## VIT_18s0001g00360 – Phosphoprotein ECPP44 in Vitis vinifera

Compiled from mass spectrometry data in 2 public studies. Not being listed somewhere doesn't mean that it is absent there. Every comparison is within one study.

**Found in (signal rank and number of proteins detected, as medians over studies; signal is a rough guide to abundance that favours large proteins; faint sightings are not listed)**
- leaf petiole  no. 290 of 3900 (1 study)
- leaf petiole (Vitis vinifera with Grapevine red blotch virus)  no. 620 of 4000 (1 study)
- leaf (Vitis vinifera with Grapevine red blotch virus)  no. 640 of 3000 (1 study)
- leaf  no. 770 of 2900 (1 study)
- young leaf (Vitis vinifera with Grapevine red blotch virus)  no. 960 of 2400 (1 study)
- young leaf  no. 960 of 2400 (1 study)
- berry mesocarp  no. 950 of 1400 (1 study)

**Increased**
- veraison vs pre-veraison [berry mesocarp of Niagara Rosada grapevine]: 7.7× (n=3)
- post-veraison vs pre-veraison [berry mesocarp of Niagara Rosada grapevine]: 21× (n=3)
- post-veraison vs veraison [berry mesocarp of Niagara Rosada grapevine]: 2.7× (n=3)